**Zinc finger matrin-type protein 3 (Zmat3) in Mus musculus**

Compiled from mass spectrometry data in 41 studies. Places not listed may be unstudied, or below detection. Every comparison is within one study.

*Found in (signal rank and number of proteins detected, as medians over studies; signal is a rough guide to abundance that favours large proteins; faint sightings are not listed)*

- mammary tumor cells [no. 760 of 2700 (1 study)]
- podocytes [no. 2700 of 7400 (1 study)]
- neural progenitor cells [no. 3400 of 6300 (1 study)]
- hepatoma cells [no. 4300 of 8600 (1 study)]
- CD8+ T cells [no. 4200 of 7900 (1 study)]
- embryonic stem cells [no. 3400 of 5200 (13 studies, middle half 2900 to 4300)]
- gastruloids [no. 3600 of 5500 (1 study)]
- pluripotent stem cells [no. 4200 of 7000 (1 study)]
- CGR8 cells [no. 4000 of 6000 (1 study)]
- cytotoxic T cells [no. 4200 of 6600 (1 study)]
- Th2 cells [no. 4800 of 7100 (1 study)]
- embryonic fibroblasts [no. 5400 of 8300 (4 studies, 4000 to 6100)]
- cortical neurons [no. 5900 of 8600 (1 study)]

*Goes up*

- TLR9 ligand added vs none, in wild-type B cells stimulated with anti-IgM and anti-CD40, in splenic CD23+ B cells from mice, purified and stimulated in vitro: 1.5× (n=4)
- TLR9 ligand added vs none, in Rock1 knockout B cells stimulated with anti-IgM and anti-CD40, in splenic CD23+ B cells from mice, purified and stimulated in vitro: 1.6× (n=4)
- T-cadherin siRNA vs control siRNA, in C2C12 mouse myotubes: 2.1× (n=4)
- CD3/CD28 activation for 24 h vs non-stimulated, empty vector, in primary CD4+ T cells from mice transduced with an empty vector: 1.8× (n=4)
- CD3/CD28 activation for 48 h vs non-stimulated, empty vector, in primary CD4+ T cells from mice transduced with an empty vector: 2.4× (n=4)
- 72 h vs 0 h, in mouse embryonic stem cell-derived gastruloids: 1.7× (n=3)
- 96 h vs 0 h, in mouse embryonic stem cell-derived gastruloids: 1.9× (n=3)
- hypoxia (10% O2) 48 h vs normoxia, in mouse HL-1 cardiomyocyte cells: 2.7× (n=3)
- Ndufs4 knockout vs non-targeting control, in allograft tumors of mouse melanoma cells grown in C57BL/6 mice: 1.5× (n=4)

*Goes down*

- late G1 (high phospho-Rb) vs G0/early G1 (low phospho-Rb), in activated OT-1 CD8 T cells expanded in culture from mouse lymph nodes, fixed and sorted by cell cycle phase: 1.9× (n=3)
- NMDA-induced chemical LTD vs untreated, in primary cortical neurons cultured from E16.5 C57BL/6 mouse embryos: 1.3× (n=4)
- Pam3CSK4 priming then transfected Kdo2-lipid A vs untreated, in immortalized bone-marrow-derived macrophages from mice: quantified only in Untreated (n=3)
- differentiated enterocyte-like state (Wnt inhibition with IWP-2) vs crypt-like state (Wnt stimulation with CHIR99021), in mini-gut organoids grown from mouse Lgr5+ intestinal stem cells in Matrigel: quantified only in crypt-like (n=3)
- differentiated (Wnt inhibition, IWP-2) vs crypt-like (Wnt stimulation, CHIR99021), in mini-gut organoids grown in Matrigel from mouse Lgr5+ intestinal stem cells: quantified only in Crypt-like (n=3)
- Slc6a6 (TauT) knockout vs wild type, in Lin-negative leukemia stem cells sorted from spleens of leukemic mice: 2× (n=5)
- IgE, IL-4 and IL-33 vs untreated, in cultured primary mouse mast cells: 1.7× (n=4)
- ERK inhibitor (24 h) vs DMSO, in primary myoblasts isolated from mouse gastrocnemius muscle and expanded in culture: quantified only in DMSO control (n=3)

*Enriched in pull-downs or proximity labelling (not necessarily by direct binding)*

- Biotin-pd7SK pull-down vs scrambled Biotin-scr control, in streptavidin pull-downs with biotinylated RNA oligonucleotides from lysate of mouse NSC-34 cells: quantified only in 7SK pull-down (n=3)
- poly(A:U) vs poly(U), in nucleic acid affinity pull-downs from lysates of mouse RAW 264.7 macrophages: quantified only in poly(A:U) (n=4)
- RNA:ISD hybrid vs single-stranded ISD DNA, in nucleic acid affinity pull-downs from lysates of mouse RAW 264.7 macrophages: quantified only in RNA:DNA hybrid (n=4)